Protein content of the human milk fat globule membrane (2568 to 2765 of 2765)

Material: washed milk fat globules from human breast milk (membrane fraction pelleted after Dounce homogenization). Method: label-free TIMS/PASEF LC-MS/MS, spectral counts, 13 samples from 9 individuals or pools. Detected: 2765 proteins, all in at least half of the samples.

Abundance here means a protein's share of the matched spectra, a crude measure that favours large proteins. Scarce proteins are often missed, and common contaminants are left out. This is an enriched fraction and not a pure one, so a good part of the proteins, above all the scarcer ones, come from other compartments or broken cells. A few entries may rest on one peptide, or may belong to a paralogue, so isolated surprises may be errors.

LBR – Delta(14)-sterol reductase LBR: 22 ppm, seen in 8 of 13, annotated in: nucleus and endoplasmic reticulum
EIF2D – Eukaryotic translation initiation factor 2D: 21 ppm, seen in 7 of 13, annotated in: cytoplasm
SEC62 – Translocation protein SEC62: 21 ppm, seen in 8 of 13, annotated in: endoplasmic reticulum
IVNS1ABP – Influenza virus NS1A-binding protein: 21 ppm, seen in 7 of 13, annotated in: cytoplasm and cytoskeleton
PLA2G3 – Group 3 secretory phospholipase A2: 21 ppm, seen in 7 of 13, annotated in: secreted and cell membrane
TIMP4 – Metalloproteinase inhibitor 4: 21 ppm, seen in 8 of 13, annotated in: secreted
TYMP – Thymidine phosphorylase: 21 ppm, seen in 8 of 13
SFRP1 – Secreted frizzled-related protein 1: 21 ppm, seen in 7 of 13, annotated in: secreted
ERGIC3 – Endoplasmic reticulum-Golgi intermediate compartment protein 3: 21 ppm, seen in 8 of 13, annotated in: endoplasmic reticulum and Golgi
LEPROT – Leptin receptor gene-related protein: 21 ppm, annotated in: Golgi and endosome membrane
ARPIN – Arpin: 21 ppm, seen in 10 of 13, annotated in: cell projection and lamellipodium
ATP8A1 – Phospholipid-transporting ATPase IA: 21 ppm, seen in 7 of 13, annotated in: cytoplasmic vesicle and secretory vesicle
TBCA – Tubulin-specific chaperone A: 21 ppm, seen in 10 of 13, annotated in: cytoplasm and cytoskeleton
LCMT1 – Leucine carboxyl methyltransferase 1: 21 ppm, seen in 8 of 13
ISG15 – Ubiquitin-like protein ISG15: 20 ppm, seen in 7 of 13, annotated in: cytoplasm and secreted
OCRL – Inositol polyphosphate 5-phosphatase OCRL: 20 ppm, seen in 7 of 13, annotated in: cytoplasmic vesicle and phagosome membrane
COMMD5 – COMM domain-containing protein 5: 20 ppm, seen in 11 of 13, annotated in: cytoplasm and nucleus
POMGNT2 – Protein O-linked-mannose beta-1,4-N-acetylglucosaminyltransferase 2: 20 ppm, seen in 11 of 13, annotated in: endoplasmic reticulum
MYORG – Myogenesis-regulating glycosidase: 20 ppm, seen in 10 of 13, annotated in: nucleus and endoplasmic reticulum
PERP – p53 apoptosis effector related to PMP-22: 20 ppm, seen in 8 of 13, annotated in: cell junction and desmosome
NAT1 – Arylamine N-acetyltransferase 1: 20 ppm, seen in 10 of 13, annotated in: cytoplasm
ASNS – Asparagine synthetase [glutamine-hydrolyzing]: 20 ppm, seen in 9 of 13
SLC31A1 – High affinity copper uptake protein 1: 20 ppm, seen in 11 of 13, annotated in: cell membrane and early endosome membrane
PDRG1 – p53 and DNA damage-regulated protein 1: 20 ppm, seen in 9 of 13, annotated in: cytoplasm
EMD – Emerin: 20 ppm, seen in 9 of 13, annotated in: nucleus
TMEM101 – Transmembrane protein 101: 20 ppm, seen in 8 of 13, annotated in: membrane
SPR – Sepiapterin reductase: 20 ppm, seen in 10 of 13, annotated in: cytoplasm
FKBP8 – Peptidyl-prolyl cis-trans isomerase FKBP8: 20 ppm, seen in 9 of 13, annotated in: mitochondrion
GPR108 – Protein GPR108: 20 ppm, seen in 9 of 13, annotated in: Golgi
TRIP4 – Activating signal cointegrator 1: 20 ppm, seen in 8 of 13, annotated in: nucleus and cytoplasm
PELO – Protein pelota homolog: 20 ppm, seen in 9 of 13, annotated in: cytoplasm
FER – Tyrosine-protein kinase Fer: 20 ppm, seen in 8 of 13, annotated in: cytoplasm and cytoskeleton
DERL3 – Derlin-3: 20 ppm, seen in 10 of 13, annotated in: endoplasmic reticulum
ATAD3A – ATPase family AAA domain-containing protein 3A: 20 ppm, seen in 7 of 13, annotated in: mitochondrion
GRB7 – Growth factor receptor-bound protein 7: 20 ppm, seen in 8 of 13, annotated in: cytoplasm and cell junction
MT-ND2 – NADH-ubiquinone oxidoreductase chain 2: 20 ppm, seen in 7 of 13, annotated in: mitochondrion
ENTPD5 – Nucleoside diphosphate phosphatase ENTPD5: 20 ppm, seen in 9 of 13, annotated in: endoplasmic reticulum and secreted
SNRPE – Small nuclear ribonucleoprotein E: 20 ppm, seen in 8 of 13, annotated in: cytoplasm and cytosol
NAALADL2 – Inactive N-acetylated-alpha-linked acidic dipeptidase-like protein 2: 20 ppm, seen in 7 of 13, annotated in: membrane
TPM1 – Tropomyosin alpha-1 chain: 20 ppm, seen in 10 of 13, annotated in: cytoplasm and cytoskeleton
SSR2 – Translocon-associated protein subunit beta: 20 ppm, seen in 10 of 13, annotated in: endoplasmic reticulum
BIN3 – Bridging integrator 3: 20 ppm, seen in 7 of 13, annotated in: cytoplasm and cytoskeleton
WDR11 – WD repeat-containing protein 11: 20 ppm, seen in 8 of 13, annotated in: cytoplasm and cytoskeleton
CRADD – Death domain-containing protein CRADD: 20 ppm, seen in 8 of 13, annotated in: cytoplasm and nucleus
MOB4 – MOB-like protein phocein: 20 ppm, seen in 9 of 13, annotated in: cytoplasm and perinuclear region
PIK3C3 – Phosphatidylinositol 3-kinase catalytic subunit type 3: 20 ppm, seen in 8 of 13, annotated in: midbody and late endosome
RHPN2 – Rhophilin-2: 20 ppm, seen in 7 of 13, annotated in: cytoplasm and perinuclear region
TARDBP – TAR DNA-binding protein 43: 20 ppm, seen in 7 of 13, annotated in: nucleus and cytoplasm
ATG5 – Autophagy protein 5: 19 ppm, seen in 9 of 13, annotated in: cytoplasm and preautophagosomal structure membrane
CHMP1A – Charged multivesicular body protein 1a: 19 ppm, seen in 8 of 13, annotated in: cytoplasm and endosome membrane
PHLDA3 – Pleckstrin homology-like domain family A member 3: 19 ppm, seen in 9 of 13, annotated in: cytoplasm and membrane
NUDT3 – Diphosphoinositol polyphosphate phosphohydrolase 1: 19 ppm, seen in 10 of 13, annotated in: cytoplasm and nucleus
ABHD17B – Alpha/beta hydrolase domain-containing protein 17B: 19 ppm, seen in 8 of 13, annotated in: cell membrane and recycling endosome membrane
CTH – Cystathionine gamma-lyase: 19 ppm, seen in 7 of 13, annotated in: cytoplasm
SPAST – Spastin: 19 ppm, annotated in: membrane and endoplasmic reticulum
SLC35B2 – Adenosine 3'-phospho 5'-phosphosulfate transporter 1: 19 ppm, seen in 12 of 13, annotated in: Golgi
RNF5 – E3 ubiquitin-protein ligase RNF5: 19 ppm, seen in 8 of 13, annotated in: cell membrane and mitochondrion
LACC1 – Purine nucleoside phosphorylase LACC1: 18 ppm, seen in 11 of 13, annotated in: cytoplasm and nucleus
STRADB – STE20-related kinase adapter protein beta: 18 ppm, seen in 9 of 13, annotated in: nucleus and cytoplasm
DYNC1I1 – Cytoplasmic dynein 1 intermediate chain 1: 18 ppm, seen in 7 of 13, annotated in: cytoplasm and chromosome
ARV1 – Protein ARV1: 18 ppm, seen in 8 of 13, annotated in: endoplasmic reticulum
MOB3C – MOB kinase activator 3C: 18 ppm, seen in 10 of 13
CA13 – Carbonic anhydrase 13: 18 ppm, seen in 9 of 13
TRAPPC5 – Trafficking protein particle complex subunit 5: 18 ppm, seen in 10 of 13, annotated in: Golgi and endoplasmic reticulum
SLC22A5 – Organic cation/carnitine transporter 2: 18 ppm, seen in 10 of 13, annotated in: cell membrane and apical cell membrane
STX8 – Syntaxin-8: 18 ppm, seen in 9 of 13, annotated in: membrane
NIPSNAP1 – Protein NipSnap homolog 1: 18 ppm, seen in 7 of 13, annotated in: mitochondrion
CNOT9 – CCR4-NOT transcription complex subunit 9: 18 ppm, seen in 9 of 13, annotated in: nucleus and cytoplasm
TMEM181 – Transmembrane protein 181: 18 ppm, seen in 10 of 13, annotated in: membrane
ARMC8 – Armadillo repeat-containing protein 8: 18 ppm, seen in 7 of 13, annotated in: nucleus and cytoplasm
TAX1BP3 – Tax1-binding protein 3: 18 ppm, seen in 10 of 13, annotated in: cytoplasm and nucleus
PGAP6 – Post-GPI attachment to proteins factor 6: 18 ppm, seen in 7 of 13, annotated in: cell membrane and lysosome
DENND10 – DENN domain-containing protein 10: 18 ppm, seen in 8 of 13, annotated in: late endosome
VPS50 – Syndetin: 18 ppm, seen in 9 of 13, annotated in: recycling endosome and membrane
DGKA – Diacylglycerol kinase alpha: 18 ppm, seen in 8 of 13, annotated in: cytoplasm and cytosol
MAN2C1 – Alpha-mannosidase 2C1: 18 ppm, seen in 8 of 13, annotated in: cytoplasm
PPAT – Amidophosphoribosyltransferase: 18 ppm, seen in 7 of 13
CARS1 – Cysteine--tRNA ligase, cytoplasmic: 18 ppm, seen in 7 of 13, annotated in: cytoplasm
WDR48 – WD repeat-containing protein 48: 18 ppm, seen in 7 of 13, annotated in: nucleus and cytoplasm
PTPN23 – Tyrosine-protein phosphatase non-receptor type 23: 18 ppm, seen in 8 of 13, annotated in: nucleus and cytoplasm
PTK6 – Protein-tyrosine kinase 6: 18 ppm, seen in 9 of 13, annotated in: cytoplasm and nucleus
CTSS – Cathepsin S: 18 ppm, seen in 8 of 13, annotated in: lysosome and secreted
APOL1 – Apolipoprotein L1: 18 ppm, seen in 7 of 13, annotated in: secreted
CHMP2B – Charged multivesicular body protein 2b: 18 ppm, seen in 8 of 13, annotated in: cytoplasm and cytosol
VPS45 – Vacuolar protein sorting-associated protein 45: 18 ppm, seen in 8 of 13, annotated in: Golgi and endosome membrane
MAN1B1 – Endoplasmic reticulum mannosyl-oligosaccharide 1,2-alpha-mannosidase: 18 ppm, seen in 7 of 13, annotated in: endoplasmic reticulum
ARFRP1 – ADP-ribosylation factor-related protein 1: 18 ppm, seen in 8 of 13, annotated in: Golgi
ASCC2 – Activating signal cointegrator 1 complex subunit 2: 18 ppm, seen in 7 of 13, annotated in: nucleus
PIK3R4 – Phosphoinositide 3-kinase regulatory subunit 4: 18 ppm, seen in 7 of 13, annotated in: late endosome and cytoplasmic vesicle
HLA-E – HLA class I histocompatibility antigen, alpha chain E: 18 ppm, seen in 7 of 13, annotated in: cell membrane and Golgi
RPS29 – Small ribosomal subunit protein uS14: 17 ppm, seen in 7 of 13, annotated in: cytoplasm and cytosol
PCID2 – PCI domain-containing protein 2: 17 ppm, seen in 8 of 13, annotated in: cytoplasm and nucleus
SUMO4 – Small ubiquitin-related modifier 4: 17 ppm, seen in 9 of 13
MAN1A2 – Mannosyl-oligosaccharide 1,2-alpha-mannosidase IB: 17 ppm, seen in 8 of 13, annotated in: Golgi
EIF4E2 – Eukaryotic translation initiation factor 4E type 2: 17 ppm, seen in 9 of 13, annotated in: cytoplasm and p-body
ECE1 – Endothelin-converting enzyme 1: 16 ppm, seen in 8 of 13, annotated in: cell membrane
DCTN6 – Dynactin subunit 6: 16 ppm, seen in 9 of 13, annotated in: cytoplasm and cytoskeleton
EIF4B – Eukaryotic translation initiation factor 4B: 16 ppm, seen in 7 of 13
MOV10 – Helicase MOV-10: 16 ppm, seen in 7 of 13, annotated in: cytoplasm and p-body
LRBA – Lipopolysaccharide-responsive and beige-like anchor protein: 16 ppm, seen in 7 of 13, annotated in: cell membrane and endoplasmic reticulum
ATP2C1 – Calcium-transporting ATPase type 2C member 1: 16 ppm, seen in 7 of 13, annotated in: Golgi
ADGRG2 – Adhesion G-protein coupled receptor G2: 16 ppm, seen in 7 of 13, annotated in: apical cell membrane
PRKDC – DNA-dependent protein kinase catalytic subunit: 16 ppm, seen in 9 of 13, annotated in: nucleus and nucleolus
CRB3 – Protein crumbs homolog 3: 16 ppm, seen in 10 of 13, annotated in: apical cell membrane and cell junction
VCPIP1 – Deubiquitinating protein VCPIP1: 16 ppm, seen in 8 of 13, annotated in: nucleus and cytoplasm
MARVELD1 – MARVEL domain-containing protein 1: 16 ppm, seen in 9 of 13, annotated in: cell membrane and cytoplasm
SNAPIN – SNARE-associated protein Snapin: 16 ppm, seen in 9 of 13, annotated in: membrane and cytoplasm
MAP2K7 – Dual specificity mitogen-activated protein kinase kinase 7: 16 ppm, seen in 9 of 13, annotated in: nucleus and cytoplasm
PRPF19 – Pre-mRNA-processing factor 19: 16 ppm, seen in 7 of 13, annotated in: nucleus and nucleoplasm
TENT5A – Terminal nucleotidyltransferase 5A: 16 ppm, seen in 8 of 13, annotated in: cytoplasm
ENOSF1 – Mitochondrial enolase superfamily member 1: 16 ppm, seen in 8 of 13, annotated in: mitochondrion
CHMP4C – Charged multivesicular body protein 4c: 16 ppm, seen in 8 of 13, annotated in: cytoplasm and cytosol
ACTBL2 – Beta-actin-like protein 2: 16 ppm, seen in 7 of 13, annotated in: cytoplasm and cytoskeleton
CFI – Complement factor I: 16 ppm, seen in 8 of 13, annotated in: secreted and extracellular space
NCCRP1 – F-box only protein 50: 16 ppm, seen in 8 of 13, annotated in: cytoplasm
ANKRD17 – Ankyrin repeat domain-containing protein 17: 16 ppm, seen in 8 of 13, annotated in: cytoplasm and nucleus
MTHFR – Methylenetetrahydrofolate reductase (NADPH): 16 ppm, seen in 7 of 13
CEP43 – Centrosomal protein 43: 16 ppm, seen in 10 of 13, annotated in: cytoplasm and cytoskeleton
ADGRG1 – Adhesion G-protein coupled receptor G1: 16 ppm, seen in 7 of 13, annotated in: cell membrane and secreted
PI4K2A – Phosphatidylinositol 4-kinase type 2-alpha: 16 ppm, seen in 8 of 13, annotated in: Golgi and membrane raft
ZC3HAV1L – Zinc finger CCCH-type antiviral protein 1-like: 16 ppm, seen in 7 of 13
METAP2 – Methionine aminopeptidase 2: 16 ppm, seen in 8 of 13, annotated in: cytoplasm
GAA – Lysosomal alpha-glucosidase: 16 ppm, seen in 8 of 13, annotated in: lysosome
RPIA – Ribose-5-phosphate isomerase: 16 ppm, seen in 8 of 13
LAMTOR5 – Ragulator complex protein LAMTOR5: 16 ppm, seen in 7 of 13, annotated in: lysosome and cytoplasm
GIGYF2 – GRB10-interacting GYF protein 2: 16 ppm, seen in 7 of 13
SYNJ2BP – Synaptojanin-2-binding protein: 16 ppm, seen in 7 of 13, annotated in: mitochondrion
COMMD7 – COMM domain-containing protein 7: 16 ppm, seen in 8 of 13, annotated in: cytoplasmic vesicle
ELAVL1 – ELAV-like protein 1: 16 ppm, seen in 8 of 13, annotated in: cytoplasm and nucleus
PHKG2 – Phosphorylase b kinase gamma catalytic chain, liver/testis isoform: 15 ppm, seen in 7 of 13
SUN2 – SUN domain-containing protein 2: 15 ppm, seen in 9 of 13, annotated in: nucleus and endosome membrane
PNPLA3 – 1-acylglycerol-3-phosphate O-acyltransferase PNPLA3: 15 ppm, seen in 7 of 13, annotated in: membrane and lipid droplet
CXCL17 – C-X-C motif chemokine 17: 15 ppm, seen in 7 of 13, annotated in: secreted
C6orf15 – Uncharacterized protein C6orf15: 15 ppm, seen in 7 of 13, annotated in: secreted and extracellular space
VRK2 – Serine/threonine-protein kinase VRK2: 14 ppm, seen in 9 of 13, annotated in: cytoplasm and endoplasmic reticulum
SCRN3 – Secernin-3: 14 ppm, seen in 8 of 13
DCTD – Deoxycytidylate deaminase: 14 ppm, seen in 8 of 13
HBS1L – HBS1-like protein: 14 ppm, seen in 7 of 13, annotated in: cytoplasm
TSPAN1 – Tetraspanin-1: 14 ppm, seen in 8 of 13, annotated in: cell membrane and lysosome
SVIP – Small VCP/p97-interacting protein: 14 ppm, seen in 7 of 13, annotated in: membrane and smooth endoplasmic reticulum membrane
PPCS – Phosphopantothenate--cysteine ligase: 14 ppm, seen in 7 of 13
ATP10A – Phospholipid-transporting ATPase VA: 14 ppm, seen in 8 of 13, annotated in: cell membrane and endoplasmic reticulum
RHBDD2 – Rhomboid domain-containing protein 2: 14 ppm, seen in 8 of 13, annotated in: Golgi
GNL1 – Guanine nucleotide-binding protein-like 1: 14 ppm, seen in 7 of 13
VMA22 – Vacuolar ATPase assembly protein VMA22: 14 ppm, seen in 9 of 13, annotated in: endosome and lysosome
RET – Proto-oncogene tyrosine-protein kinase receptor Ret: 14 ppm, seen in 7 of 13, annotated in: cell membrane and endosome membrane
MYCBP – c-Myc-binding protein: 14 ppm, seen in 7 of 13, annotated in: cytoplasm and nucleus
TNPO2/TNPO1 – Transportin-2: 14 ppm, seen in 7 of 13, annotated in: cytoplasm and nucleus
AGK – Acylglycerol kinase, mitochondrial: 14 ppm, seen in 9 of 13, annotated in: mitochondrion
PXDN – Peroxidasin homolog: 14 ppm, seen in 7 of 13, annotated in: secreted and extracellular space
WDR77 – Methylosome protein WDR77: 14 ppm, seen in 7 of 13, annotated in: nucleus and cytoplasm
PEMT – Phosphatidylethanolamine N-methyltransferase: 14 ppm, seen in 7 of 13, annotated in: endoplasmic reticulum and mitochondrion
RCE1 – CAAX prenyl protease 2: 14 ppm, seen in 7 of 13, annotated in: endoplasmic reticulum
NUBP1 – Cytosolic Fe-S cluster assembly factor NUBP1: 14 ppm, seen in 7 of 13, annotated in: cytoplasm and nucleus
SRP9 – Signal recognition particle 9 kDa protein: 14 ppm, seen in 9 of 13, annotated in: cytoplasm
NIF3L1 – NIF3-like protein 1: 14 ppm, seen in 8 of 13, annotated in: cytoplasm and nucleus
TMEM9 – Proton-transporting V-type ATPase complex assembly regulator TMEM9: 14 ppm, seen in 8 of 13, annotated in: lysosome and late endosome membrane
KCMF1 – E3 ubiquitin-protein ligase KCMF1: 14 ppm, seen in 8 of 13, annotated in: cytoplasm and late endosome
AIP – AH receptor-interacting protein: 14 ppm, seen in 7 of 13, annotated in: cytoplasm
CFL2 – Cofilin-2: 14 ppm, seen in 8 of 13, annotated in: nucleus and cytoplasm
CYP7B1 – Cytochrome P450 7B1: 13 ppm, seen in 7 of 13, annotated in: endoplasmic reticulum and microsome membrane
SLC7A8 – Large neutral amino acids transporter small subunit 2: 12 ppm, seen in 8 of 13, annotated in: cell membrane and basolateral cell membrane
GSDMD – Gasdermin-D: 12 ppm, seen in 7 of 13, annotated in: cytoplasm and cytosol
RAB43 – Ras-related protein Rab-43: 12 ppm, seen in 7 of 13, annotated in: cytoplasmic vesicle and phagosome
RNF7 – RING-box protein 2: 12 ppm, seen in 7 of 13, annotated in: cytoplasm and nucleus
CD58 – Lymphocyte function-associated antigen 3: 12 ppm, seen in 8 of 13, annotated in: cell membrane
EPN3/EPN1 – Epsin-3: 12 ppm, seen in 7 of 13, annotated in: cytoplasm and perinuclear region
KIF16B – Kinesin-like protein KIF16B: 12 ppm, seen in 8 of 13, annotated in: cytoplasm and cytoskeleton
STK32C – Serine/threonine-protein kinase 32C: 12 ppm, seen in 8 of 13
IRAK4 – Interleukin-1 receptor-associated kinase 4: 12 ppm, seen in 7 of 13, annotated in: cytoplasm
NIT1 – Deaminated glutathione amidase: 12 ppm, seen in 7 of 13, annotated in: mitochondrion and cytoplasm
SDF4 – 45 kDa calcium-binding protein: 12 ppm, seen in 7 of 13, annotated in: Golgi and cytoplasm
PFDN6 – Prefoldin subunit 6: 12 ppm, seen in 7 of 13
ACER3 – Alkaline ceramidase 3: 12 ppm, seen in 8 of 13, annotated in: endoplasmic reticulum and Golgi
MOB3A – MOB kinase activator 3A: 12 ppm, seen in 7 of 13
ZFP36L1 – mRNA decay activator protein ZFP36L1: 12 ppm, seen in 8 of 13, annotated in: nucleus and cytoplasm
HNRNPH2 – Heterogeneous nuclear ribonucleoprotein H2: 12 ppm, seen in 7 of 13, annotated in: nucleus and nucleoplasm
BLOC1S5 – Biogenesis of lysosome-related organelles complex 1 subunit 5: 12 ppm, seen in 7 of 13
HGH1 – Protein HGH1 homolog: 12 ppm, seen in 7 of 13
TMEM237 – Transmembrane protein 237: 12 ppm, seen in 7 of 13, annotated in: membrane and cell projection
AMFR – E3 ubiquitin-protein ligase AMFR: 12 ppm, seen in 8 of 13, annotated in: endoplasmic reticulum
ACADSB – Short/branched chain specific acyl-CoA dehydrogenase, mitochondrial: 12 ppm, seen in 7 of 13, annotated in: mitochondrion
AKTIP – AKT-interacting protein: 12 ppm, seen in 7 of 13, annotated in: cytoplasm and cell membrane
SERPINF2 – Alpha-2-antiplasmin: 10 ppm, seen in 7 of 13, annotated in: secreted
CSNK1G3 – Casein kinase I isoform gamma-3: 10 ppm, seen in 7 of 13, annotated in: cytoplasm
CYP4V2 – Cytochrome P450 4V2: 10 ppm, seen in 7 of 13, annotated in: endoplasmic reticulum
STARD4 – StAR-related lipid transfer protein 4: 10 ppm, seen in 7 of 13
GDAP2 – Ganglioside-induced differentiation-associated protein 2: 10 ppm, seen in 7 of 13
PYCR3 – Pyrroline-5-carboxylate reductase 3: 10 ppm, seen in 7 of 13, annotated in: cytoplasm
SHC1 – SHC-transforming protein 1: 10 ppm, seen in 7 of 13, annotated in: cytoplasm and cell junction
UMPS – Uridine 5'-monophosphate synthase: 10 ppm, seen in 7 of 13
MFSD5 – Molybdate-anion transporter: 10 ppm, seen in 7 of 13, annotated in: cell membrane
PEX2 – Peroxisome biogenesis factor 2: 10 ppm, seen in 7 of 13, annotated in: peroxisome
OSMR – Oncostatin-M-specific receptor subunit beta: 10 ppm, seen in 7 of 13, annotated in: membrane
LDLRAP1 – Low density lipoprotein receptor adapter protein 1: 9.8 ppm, seen in 7 of 13, annotated in: cytoplasm
CNOT11 – CCR4-NOT transcription complex subunit 11: 9.7 ppm, seen in 7 of 13, annotated in: cytoplasm and nucleus
NDUFA2 – NADH dehydrogenase [ubiquinone] 1 alpha subcomplex subunit 2: 9.6 ppm, seen in 7 of 13, annotated in: mitochondrion
ELP5 – Elongator complex protein 5: 9.6 ppm, seen in 7 of 13, annotated in: nucleus and cytoplasm